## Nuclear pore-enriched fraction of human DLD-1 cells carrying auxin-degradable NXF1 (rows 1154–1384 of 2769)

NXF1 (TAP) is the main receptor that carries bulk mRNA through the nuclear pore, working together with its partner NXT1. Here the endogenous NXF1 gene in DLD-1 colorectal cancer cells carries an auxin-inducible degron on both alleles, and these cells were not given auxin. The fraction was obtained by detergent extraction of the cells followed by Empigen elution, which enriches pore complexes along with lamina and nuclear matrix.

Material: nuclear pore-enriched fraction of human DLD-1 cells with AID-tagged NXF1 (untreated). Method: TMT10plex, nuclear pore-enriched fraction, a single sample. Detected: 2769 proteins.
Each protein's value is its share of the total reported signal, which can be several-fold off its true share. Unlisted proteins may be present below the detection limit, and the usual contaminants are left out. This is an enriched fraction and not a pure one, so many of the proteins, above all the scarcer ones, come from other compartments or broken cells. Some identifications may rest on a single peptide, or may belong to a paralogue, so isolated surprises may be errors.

V-type proton ATPase subunit B, brain isoform (ATP6V1B2): 110 ppm, usual location: apical cell membrane and melanosome; Fatty acid synthase (FASN): 110 ppm, usual location: cytoplasm and melanosome; Serine/arginine-rich splicing factor 9 (SRSF9): 110 ppm, usual location: nucleus; Small ribosomal subunit protein eS19 (RPS19): 110 ppm, usual location: cytoplasm and nucleus; Protein phosphatase 1 regulatory subunit 12C (PPP1R12C): 110 ppm, usual location: cytoplasm and cytoskeleton; Junctional adhesion molecule A (F11R): 110 ppm, usual location: cell junction and tight junction; Leucine-rich repeat and calponin homology domain-containing protein 1 (LRCH1): 110 ppm, usual location: cytoplasm; Lethal(2) giant larvae protein homolog 1 (LLGL1): 110 ppm, usual location: early endosome membrane and Golgi; Cleavage and polyadenylation specificity factor subunit 5 (NUDT21): 110 ppm, usual location: nucleus and cytoplasm; Spliceosome-associated protein CWC15 homolog (CWC15): 110 ppm, usual location: nucleus.
Rho GTPase-activating protein 35 (ARHGAP35): 110 ppm, usual location: cytoplasm and cytoskeleton; REST corepressor 3 (RCOR3): 110 ppm, usual location: nucleus; Bromodomain and PHD finger-containing protein 3 (BRPF3): 110 ppm, usual location: nucleus; Large ribosomal subunit protein eL18 (RPL18): 110 ppm, usual location: cytoplasm and cytosol; ATP-dependent RNA helicase DHX29 (DHX29): 110 ppm, usual location: cytoplasm; Echinoderm microtubule-associated protein-like 3 (EML3): 110 ppm, usual location: cytoplasm and cytoskeleton; Polyhomeotic-like protein 2 (PHC2): 110 ppm, usual location: nucleus; Paired amphipathic helix protein Sin3b (SIN3B): 110 ppm, usual location: nucleus; Enhancer of polycomb homolog 1 (EPC1): 110 ppm, usual location: nucleus and cytoplasm; Metastasis-associated protein MTA3 (MTA3): 110 ppm, usual location: nucleus and cytoplasm.
ATP-dependent RNA helicase DHX8 (DHX8): 100 ppm, usual location: nucleus; Pumilio homolog 3 (PUM3): 100 ppm, usual location: nucleus and nucleolus; E3 ubiquitin-protein ligase TRIM15 (TRIM15): 100 ppm, usual location: cytoplasm and nucleus; RAD51-associated protein 1 (RAD51AP1): 100 ppm, usual location: chromosome and nucleus; Serine/threonine-protein kinase PAK 4 (PAK4): 100 ppm, usual location: cytoplasm; PCNA-associated factor (PCLAF): 100 ppm, usual location: nucleus and cytoplasm; Protein diaphanous homolog 1 (DIAPH1): 100 ppm, usual location: cell membrane and cell projection; RNA-binding protein PNO1 (PNO1): 100 ppm, usual location: nucleus and nucleolus; DNA-3-methyladenine glycosylase (MPG): 100 ppm, usual location: cytoplasm and mitochondrion; Midasin (MDN1): 100 ppm, usual location: nucleus and nucleolus.
Podocalyxin (PODXL): 100 ppm, usual location: apical cell membrane and cell projection; MAP/microtubule affinity-regulating kinase 3 (MARK3): 100 ppm, usual location: cell membrane and cell projection; Pleckstrin homology-like domain family B member 1 (PHLDB1): 100 ppm; E3 ubiquitin-protein ligase RNF169 (RNF169): 100 ppm, usual location: chromosome and nucleus; SH3KBP1-binding protein 1 (SHKBP1): 100 ppm, usual location: lysosome; Zinc finger CCCH domain-containing protein 18 (ZC3H18): 100 ppm, usual location: nucleus; Protein disulfide-isomerase A5 (PDIA5): 100 ppm, usual location: endoplasmic reticulum; ELAV-like protein 1 (ELAVL1): 100 ppm, usual location: cytoplasm and nucleus; Coiled-coil domain-containing protein 50 (CCDC50): 100 ppm, usual location: cytoplasm; Large ribosomal subunit protein uL10 (RPLP0): 100 ppm, usual location: nucleus and cytoplasm.
La-related protein 1 (LARP1): 100 ppm, usual location: cytoplasm and cytoplasmic granule; Mitogen-activated protein kinase kinase kinase kinase 3 (MAP4K3): 100 ppm; Mortality factor 4-like protein 1 (MORF4L1): 100 ppm, usual location: nucleus; Nitric oxide synthase-interacting protein (NOSIP): 100 ppm, usual location: cytoplasm and nucleus; Coronin-2A (CORO2A): 100 ppm; Neutral alpha-glucosidase AB (GANAB): 100 ppm, usual location: endoplasmic reticulum and Golgi; Cyclin-dependent kinase 8 (CDK8): 100 ppm, usual location: nucleus; Proline-, glutamic acid- and leucine-rich protein 1 (PELP1): 100 ppm, usual location: nucleus and nucleolus; U3 small nucleolar RNA-associated protein NOL7 (NOL7): 100 ppm, usual location: nucleus and nucleolus; Regulation of nuclear pre-mRNA domain-containing protein 2 (RPRD2): 100 ppm.
Valine--tRNA ligase (VARS1): 100 ppm; Exosome complex component RRP4 (EXOSC2): 100 ppm, usual location: cytoplasm and nucleus; Caprin-1 (CAPRIN1): 100 ppm, usual location: cytoplasm and cytoplasmic ribonucleoprotein granule; Cytoplasmic dynein 1 light intermediate chain 1 (DYNC1LI1): 100 ppm, usual location: cytoplasm and chromosome; RRP12-like protein (RRP12): 100 ppm, usual location: nucleus and nucleolus; Leucine-rich repeat-containing protein 47 (LRRC47): 100 ppm; Zinc finger C3H1 domain-containing protein (ZFC3H1): 100 ppm, usual location: nucleus; Tyrosine-protein phosphatase non-receptor type 6 (PTPN6): 100 ppm, usual location: cytoplasm and nucleus; V-type proton ATPase 116 kDa subunit a 1 (ATP6V0A1): 99 ppm, usual location: cytoplasmic vesicle and clathrin-coated vesicle membrane; Torsin-1A-interacting protein 1 (TOR1AIP1): 99 ppm, usual location: nucleus.
Basigin (BSG): 99 ppm, usual location: melanosome and cell membrane; Nuclear factor 1 C-type (NFIC): 99 ppm, usual location: nucleus; Rho GTPase-activating protein 21 (ARHGAP21): 98 ppm, usual location: Golgi and cell junction; Calmodulin-regulated spectrin-associated protein 1 (CAMSAP1): 98 ppm, usual location: cytoplasm and cytoskeleton; SHC SH2 domain-binding protein 1 (SHCBP1): 98 ppm, usual location: midbody and cytoplasm; Acid sphingomyelinase-like phosphodiesterase 3b (SMPDL3B): 98 ppm, usual location: secreted and cell membrane; U2 small nuclear ribonucleoprotein B'' (SNRPB2): 98 ppm, usual location: nucleus; MICAL-like protein 2 (MICALL2): 98 ppm, usual location: cell membrane and cell junction; Heterogeneous nuclear ribonucleoprotein H3 (HNRNPH3): 97 ppm, usual location: nucleus; Exosome complex component CSL4 (EXOSC1): 97 ppm, usual location: nucleus and nucleolus.
POZ-, AT hook-, and zinc finger-containing protein 1 (PATZ1): 97 ppm, usual location: nucleus; RNA exonuclease 4 (REXO4): 97 ppm, usual location: nucleus and nucleolus; Inner centromere protein (INCENP): 97 ppm, usual location: nucleus and chromosome; Small ribosomal subunit protein uS17 (RPS11): 97 ppm, usual location: cytoplasm and nucleus; Small ribosomal subunit protein eS8 (RPS8): 97 ppm, usual location: cytoplasm and membrane; KH domain-containing, RNA-binding, signal transduction-associated protein 3 (KHDRBS3): 96 ppm, usual location: nucleus; PHD finger protein 19 (PHF19): 96 ppm, usual location: nucleus; Centromere protein U (CENPU): 96 ppm, usual location: cytoplasm and nucleus; Putative RNA-binding protein Luc7-like 1 (LUC7L): 96 ppm; SH3 domain-binding glutamic acid-rich-like protein 2 (SH3BGRL2): 96 ppm, usual location: nucleus.
Putative Polycomb group protein ASXL2 (ASXL2): 96 ppm, usual location: nucleus; Large ribosomal subunit protein uL14 (RPL23): 96 ppm, usual location: cytoplasm; Actin-histidine N-methyltransferase (SETD3): 95 ppm, usual location: cytoplasm and nucleus; T-complex protein 1 subunit theta (CCT8): 95 ppm, usual location: cytoplasm and cytoskeleton; Double-stranded RNA-binding protein Staufen homolog 1 (STAU1): 95 ppm, usual location: cytoplasm and rough endoplasmic reticulum; Peroxisomal bifunctional enzyme (EHHADH): 95 ppm, usual location: peroxisome; Septin-6 (SEPTIN6): 95 ppm, usual location: cytoplasm and cytoskeleton; SR-related and CTD-associated factor 4 (SCAF4): 95 ppm, usual location: nucleus; Large ribosomal subunit protein uL5 (RPL11): 95 ppm, usual location: nucleus and nucleolus; Uncharacterized protein KIAA1671 (KIAA1671): 95 ppm.
Leucine zipper putative tumor suppressor 2 (LZTS2): 95 ppm, usual location: cytoplasm and cytoskeleton; Solute carrier family 2, facilitated glucose transporter member 1 (SLC2A1): 94 ppm, usual location: cell membrane and melanosome; WD repeat and HMG-box DNA-binding protein 1 (WDHD1): 94 ppm, usual location: nucleus and nucleoplasm; Mediator of RNA polymerase II transcription subunit 20 (MED20): 94 ppm, usual location: nucleus; Methionine aminopeptidase 2 (METAP2): 94 ppm, usual location: cytoplasm; RNA binding motif protein, X-linked-like-1 (RBMXL1): 94 ppm, usual location: nucleus; TNF receptor-associated factor 4 (TRAF4): 93 ppm, usual location: cytoplasm and nucleus; D-3-phosphoglycerate dehydrogenase (PHGDH): 93 ppm; Small ribosomal subunit protein eS4, X isoform (RPS4X): 93 ppm, usual location: cytoplasm and nucleus; Inhibitor of growth protein 5 (ING5): 92 ppm, usual location: nucleus and chromosome.
Gelsolin (GSN): 92 ppm, usual location: cytoplasm and cytoskeleton; RNA-binding protein 12B (RBM12B): 92 ppm; LIM and SH3 domain protein 1 (LASP1): 92 ppm, usual location: cytoplasm and cell cortex; Integrator complex subunit 3 (INTS3): 92 ppm, usual location: nucleus and cytoplasm; T-complex protein 1 subunit beta (CCT2): 92 ppm, usual location: cytoplasm; WD repeat-containing protein 20 (WDR20): 91 ppm, usual location: cytoplasm and nucleus; CWF19-like protein 2 (CWF19L2): 91 ppm; Calcium-binding and coiled-coil domain-containing protein 2 (CALCOCO2): 91 ppm, usual location: cytoplasm and perinuclear region; DNA damage-binding protein 2 (DDB2): 91 ppm, usual location: nucleus and chromosome; Ubiquitin carboxyl-terminal hydrolase 7 (USP7): 91 ppm, usual location: nucleus and cytoplasm.
HMG box transcription factor BBX (BBX): 91 ppm, usual location: nucleus; PHD finger protein 14 (PHF14): 91 ppm, usual location: nucleus and chromosome; Aprataxin (APTX): 90 ppm, usual location: nucleus and nucleoplasm; B-cell CLL/lymphoma 7 protein family member B (BCL7B): 90 ppm; HBS1-like protein (HBS1L): 90 ppm, usual location: cytoplasm; Polyglutamine-binding protein 1 (PQBP1): 90 ppm, usual location: nucleus and cytoplasmic granule; Histone-lysine N-methyltransferase 2D (KMT2D): 90 ppm, usual location: nucleus; Utrophin (UTRN): 90 ppm, usual location: postsynaptic cell membrane and cytoplasm; Hypoxia up-regulated protein 1 (HYOU1): 90 ppm, usual location: endoplasmic reticulum; BUD13 homolog (BUD13): 90 ppm, usual location: nucleus.
Large ribosomal subunit protein eL8 (RPL7A): 90 ppm, usual location: cytoplasm; Glycogen synthase kinase-3 beta (GSK3B): 89 ppm, usual location: cytoplasm and nucleus; Centromere protein I (CENPI): 89 ppm, usual location: nucleus and chromosome; Erlin-2 (ERLIN2): 89 ppm, usual location: endoplasmic reticulum; Enoyl-[acyl-carrier-protein] reductase, mitochondrial (MECR): 89 ppm, usual location: mitochondrion and cytoplasm; Histone-lysine N-methyltransferase SETDB1 (SETDB1): 89 ppm, usual location: nucleus and cytoplasm; Protein mono-ADP-ribosyltransferase PARP9 (PARP9): 88 ppm, usual location: cytoplasm and cytosol; Transcription termination factor 2 (TTF2): 88 ppm, usual location: cytoplasm and nucleus; Calnexin (CANX): 88 ppm, usual location: endoplasmic reticulum and mitochondrion; DNA dC->dU-editing enzyme APOBEC-3B (APOBEC3B): 88 ppm, usual location: nucleus.
BRCA2 and CDKN1A-interacting protein (BCCIP): 88 ppm, usual location: nucleus and cytoplasm; Cullin-4B (CUL4B): 88 ppm, usual location: cytoplasm and nucleus; Heat shock 70 kDa protein 4 (HSPA4): 88 ppm, usual location: cytoplasm; Cell division cycle-associated protein 2 (CDCA2): 87 ppm, usual location: nucleus; Protein MAK16 homolog (MAK16): 87 ppm, usual location: nucleus and nucleolus; Transcription initiation factor TFIID subunit 10 (TAF10): 87 ppm, usual location: nucleus; Poly(rC)-binding protein 2 (PCBP2): 87 ppm, usual location: nucleus and cytoplasm; E3 SUMO-protein ligase ZNF451 (ZNF451): 87 ppm, usual location: nucleus and pml body; mRNA turnover protein 4 homolog (MRTO4): 87 ppm, usual location: nucleus and nucleolus; Large ribosomal subunit protein eL24 (RPL24): 86 ppm, usual location: cytoplasm.
Dual specificity protein kinase CLK3 (CLK3): 86 ppm, usual location: nucleus and cytoplasm; KAT8 regulatory NSL complex subunit 2 (KANSL2): 86 ppm, usual location: nucleus and mitochondrion; BRISC and BRCA1-A complex member 2 (BABAM2): 86 ppm, usual location: cytoplasm and nucleus; Protein FAM133B (FAM133B): 85 ppm; Structure-specific endonuclease subunit SLX4 (SLX4): 85 ppm, usual location: nucleus; BTB/POZ domain-containing protein KCTD3 (KCTD3): 85 ppm, usual location: cell membrane; DnaJ homolog subfamily C member 9 (DNAJC9): 85 ppm, usual location: nucleus and cytoplasm; High mobility group protein 20A (HMG20A): 85 ppm, usual location: nucleus; Synaptojanin-2 (SYNJ2): 85 ppm, usual location: cytoplasm and cell membrane; Neurofibromin (NF1): 85 ppm, usual location: nucleus and nucleolus.
Eukaryotic translation initiation factor 3 subunit B (EIF3B): 85 ppm, usual location: cytoplasm and stress granule; Probable ATP-dependent RNA helicase DDX52 (DDX52): 85 ppm, usual location: nucleus and nucleolus; Protein Jade-3 (JADE3): 85 ppm; Centrosomal protein of 128 kDa (CEP128): 84 ppm, usual location: cytoplasm and cytoskeleton; Band 4.1-like protein 5 (EPB41L5): 84 ppm, usual location: cytoplasm and cell junction; Protein NEDD1 (NEDD1): 84 ppm, usual location: cytoplasm and cytoskeleton; Lysine-specific demethylase 5B (KDM5B): 84 ppm, usual location: nucleus; Protein FAM83G (FAM83G): 84 ppm, usual location: cytoplasm and cytosol; Desmocollin-2 (DSC2): 84 ppm, usual location: cell membrane and cell junction; Gamma-glutamyl hydrolase (GGH): 84 ppm, usual location: secreted and extracellular space.
Protein FAM98A (FAM98A): 84 ppm; Histone H1.4 (H1-4): 83 ppm, usual location: nucleus and chromosome; Centrosomal protein of 120 kDa (CEP120): 83 ppm, usual location: cytoplasm and cytoskeleton; Pre-rRNA-processing protein TSR1 homolog (TSR1): 83 ppm, usual location: nucleus and nucleolus; OTU domain-containing protein 4 (OTUD4): 83 ppm, usual location: cytoplasm and nucleus; Cofilin-1 (CFL1): 83 ppm, usual location: nucleus and cytoplasm; Lysine-rich nucleolar protein 1 (KNOP1): 83 ppm, usual location: nucleus and nucleolus; 3-ketoacyl-CoA thiolase, peroxisomal (ACAA1): 83 ppm, usual location: peroxisome; Small ribosomal subunit protein uS12 (RPS23): 83 ppm, usual location: cytoplasm and cytosol; Regulator of nonsense transcripts 3B (UPF3B): 83 ppm, usual location: nucleus and cytoplasm.
Histone acetyltransferase KAT8 (KAT8): 83 ppm, usual location: nucleus and chromosome; Lethal(3)malignant brain tumor-like protein 3 (L3MBTL3): 83 ppm, usual location: nucleus; MBT domain-containing protein 1 (MBTD1): 82 ppm, usual location: nucleus and chromosome; Twinfilin-1 (TWF1): 82 ppm, usual location: cytoplasm and cytoskeleton; Asparagine--tRNA ligase, cytoplasmic (NARS1): 82 ppm, usual location: cytoplasm; WD repeat-containing protein 74 (WDR74): 82 ppm, usual location: nucleus and nucleolus; Histone-lysine N-methyltransferase, H3 lysine-79 specific (DOT1L): 82 ppm, usual location: nucleus; Sorting nexin-9 (SNX9): 81 ppm, usual location: cytoplasmic vesicle membrane and cell membrane; DNA topoisomerase 2-binding protein 1 (TOPBP1): 81 ppm, usual location: nucleus and chromosome; Cyclic AMP-responsive element-binding protein 1 (CREB1): 81 ppm, usual location: nucleus.
Copper homeostasis protein cutC homolog (CUTC): 81 ppm, usual location: cytoplasm and nucleus; Multifunctional protein CAD (CAD): 80 ppm, usual location: cytoplasm and nucleus; Zinc finger CCHC domain-containing protein 9 (ZCCHC9): 80 ppm, usual location: nucleus and nucleolus; NADH dehydrogenase [ubiquinone] flavoprotein 1, mitochondrial (NDUFV1): 80 ppm, usual location: mitochondrion; Dihydrolipoyl dehydrogenase, mitochondrial (DLD): 80 ppm, usual location: mitochondrion and nucleus; Serine/threonine-protein kinase MRCK gamma (CDC42BPG): 80 ppm, usual location: cytoplasm; General transcription factor IIE subunit 1 (GTF2E1): 80 ppm, usual location: nucleus; Transmembrane protein 201 (TMEM201): 80 ppm, usual location: nucleus and cytoplasm; Polycomb complex protein BMI-1 (BMI1): 80 ppm, usual location: nucleus and cytoplasm; Heterogeneous nuclear ribonucleoprotein U-like protein 1 (HNRNPUL1): 80 ppm, usual location: nucleus.
Methyl-CpG-binding domain protein 2 (MBD2): 80 ppm, usual location: nucleus and chromosome; Epidermal growth factor receptor kinase substrate 8-like protein 2 (EPS8L2): 80 ppm, usual location: cytoplasm and cell projection; Origin recognition complex subunit 1 (ORC1): 79 ppm, usual location: nucleus; Eukaryotic translation initiation factor 4 gamma 1 (EIF4G1): 79 ppm, usual location: cytoplasm and nucleus; Palladin (PALLD): 79 ppm, usual location: cytoplasm and cytoskeleton; Cell division cycle protein 16 homolog (CDC16): 79 ppm, usual location: cytoplasm and cytoskeleton; Sororin (CDCA5): 78 ppm, usual location: nucleus and chromosome; Monofunctional C1-tetrahydrofolate synthase, mitochondrial (MTHFD1L): 78 ppm, usual location: mitochondrion; PAX-interacting protein 1 (PAXIP1): 78 ppm, usual location: nucleus and chromosome; Histone-lysine N-methyltransferase 2B (KMT2B): 78 ppm, usual location: nucleus.
Serine/arginine-rich splicing factor 5 (SRSF5): 78 ppm, usual location: nucleus; RING1 and YY1-binding protein (RYBP): 78 ppm, usual location: nucleus and cytoplasm; Glia-derived nexin (SERPINE2): 78 ppm, usual location: secreted and extracellular space; ATP-dependent DNA/RNA helicase DHX36 (DHX36): 77 ppm, usual location: nucleus and cytoplasm; GTP-binding protein 4 (GTPBP4): 77 ppm, usual location: nucleus and nucleolus; A-kinase anchor protein 17A (AKAP17A): 77 ppm, usual location: nucleus; Large ribosomal subunit protein eL20 (RPL18A): 77 ppm, usual location: cytoplasm; Angiomotin-like protein 2 (AMOTL2): 77 ppm, usual location: recycling endosome and cytoplasm; F-box only protein 11 (FBXO11): 77 ppm, usual location: nucleus and chromosome; MRG/MORF4L-binding protein (MRGBP): 77 ppm, usual location: nucleus.
Transmembrane protein 237 (TMEM237): 76 ppm, usual location: membrane and cell projection; Guanine nucleotide-binding protein G(I)/G(S)/G(T) subunit beta-1 (GNB1): 76 ppm; Casein kinase I isoform gamma-3 (CSNK1G3): 76 ppm, usual location: cytoplasm; Transcription factor Sp1 (SP1): 76 ppm, usual location: nucleus and cytoplasm; DNA (cytosine-5)-methyltransferase 3A (DNMT3A): 76 ppm, usual location: nucleus and chromosome; Myotubularin-related protein 10 (MTMR10): 76 ppm; Casein kinase I isoform gamma-1 (CSNK1G1): 76 ppm, usual location: cytoplasm; DNA dC->dU-editing enzyme APOBEC-3C (APOBEC3C): 75 ppm, usual location: nucleus and cytoplasm; Tudor domain-containing protein 3 (TDRD3): 75 ppm, usual location: cytoplasm and nucleus; Soluble lamin-associated protein of 75 kDa (FAM169A): 75 ppm, usual location: nucleus.
Kelch-like protein 7 (KLHL7): 75 ppm, usual location: nucleus and cytoplasm; MHC class II regulatory factor RFX1 (RFX1): 75 ppm, usual location: nucleus; rRNA methyltransferase 3, mitochondrial (MRM3): 75 ppm, usual location: mitochondrion; Tumor-associated calcium signal transducer 2 (TACSTD2): 75 ppm, usual location: membrane; Guanine nucleotide-binding protein G(I)/G(S)/G(T) subunit beta-2 (GNB2): 75 ppm, usual location: cytoplasm and perinuclear region; MORC family CW-type zinc finger protein 3 (MORC3): 75 ppm, usual location: nucleus and nucleoplasm; Sterile alpha motif domain-containing protein 9 (SAMD9): 75 ppm, usual location: cytoplasm; Zinc finger MYM-type protein 1 (ZMYM1): 75 ppm, usual location: nucleus; Protein NPAT (NPAT): 75 ppm, usual location: nucleus and cajal body; Protein FAM76B (FAM76B): 75 ppm, usual location: nucleus.
Cip1-interacting zinc finger protein (CIZ1): 75 ppm, usual location: nucleus.